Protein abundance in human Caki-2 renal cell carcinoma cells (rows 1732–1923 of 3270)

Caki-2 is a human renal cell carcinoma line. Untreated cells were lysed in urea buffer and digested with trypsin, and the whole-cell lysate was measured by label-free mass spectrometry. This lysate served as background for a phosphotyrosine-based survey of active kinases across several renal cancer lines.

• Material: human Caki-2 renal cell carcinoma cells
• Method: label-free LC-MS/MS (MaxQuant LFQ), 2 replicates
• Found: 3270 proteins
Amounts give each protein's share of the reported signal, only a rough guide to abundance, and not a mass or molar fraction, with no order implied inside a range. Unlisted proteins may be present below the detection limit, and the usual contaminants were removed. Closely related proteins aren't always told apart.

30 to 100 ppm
ADAM9; ADD1; ARFGAP3; ARFIP1; ATP6V0D1; BYSL; CASP8; CISD2; CRTAP; CTNNB1; CTSA; CUL4B; EMG1; FDXR; GPX4; HGD; LSM6; NHP2; NNT; PARK7.
PNPO; POLDIP2; PTPA; PTPN11; PYCR3; RAB13/RAB15/RAB3C; RO60; SMARCC2; SPATS2; SRP54; TINAGL1; TMED4; TMEM33; TSR1; UBA5; UQCR10.

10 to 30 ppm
ABCF3; ADAM10; ADISSP; ADK; ALDH1A3; ALDH3A2/ALDH3A1; AP3D1; ARHGAP29; ARL6IP5; BUD31; CAB39; CAMK2D; CBX1; CDC123; CELF1; CHLSN; CHTOP; CIAO2B; CIRBP; COBLL1; COL4A2.
COMMD3; COPS7A; COX20; CPD; CPSF7; CTBP2; CYB5A; CYRIA; DAD1; DCTN3; DENR; DERA; DHX16; DNAJA3; ENY2; EPS8; EXOSC7; FAHD2A/FAHD2B; FBLIM1; GAPVD1; GCSH.
GET4; GLG1; GMPPA; GNAI1; GPRC5A; GULP1; HEXIM1; HLA-B; HMGN1; HSD17B11; HSPA2; IFI35; IRF2BP2; ISOC1; ISOC2; KIF11; KPNA1; LAMA5/LAMA3; LAMP2; LAMTOR1; LAMTOR5.
LBR; LSG1; MCAT; ME2; MGMT; MIX23; MRPL39; MRPL46; MRPS7; MRPS9; MTMR2; MXRA7; NCBP1; NDUFA4; NDUFS2; NDUFV1; NOP16; NRAS; NUP133; NUP160; NUP37.
NUP88; OGFR; OPA1; OSBPL8/OSBPL5; OSBPL9; PADI3/PADI1/PADI4; PAIP2; PALS2; PBDC1; PDCL3; PELO; PMVK; POLDIP3; PRPF31; PRPSAP1; PSMB9; PSMG2; PTGES2; PWP1; QDPR; RAB11FIP1.
RAB3GAP1; RACGAP1; RBMS1/RBMS3; REXO2; RPA2; RPL26; RPS6KA1/RPS6KA2/MAST3/…; RTF2; SAMM50; SAP18; SART1; SCARB2; SEC11A; SEC61B; SH3KBP1; SIRPA/SIRPB1/SIRPG; SKIC8; SLC35F6; SLC4A1AP; SLTM; SMARCC1.
SMYD5; SNX12; SNX9; SPCS3; SRA1; STT3B; STX4; STXBP3; TBC1D2; TBCD; TBCE; TBL2; TIGAR; TIMM44; TIMM9; TMED2; TMEM165; TNS3/TNS1; TPM2; TRIR; TXNRD2.
UBE2H; UBE2S; UFL1; UQCRFS1/UQCRFS1P1; USP39; VPS4B; WASL; WNK1/WNK4; ZFPL1.